## A0A1D6PUL7 – Aconitate hydratase, Zea mays

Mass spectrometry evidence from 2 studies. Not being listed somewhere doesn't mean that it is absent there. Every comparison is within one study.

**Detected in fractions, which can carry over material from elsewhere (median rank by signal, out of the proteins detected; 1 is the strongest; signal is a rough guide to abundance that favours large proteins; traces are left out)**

* root apoplast, apoplastic fluid [rank 29 of 1200 (1 study)]
* leaf, depleted of abundant proteins [rank 250 of 2100 (1 study)]

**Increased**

* RuBisCO-depleted leaf extracts of maize inbred B73 | drought (10 days) vs well-watered, in inbred B73 | 1.8x (n=3)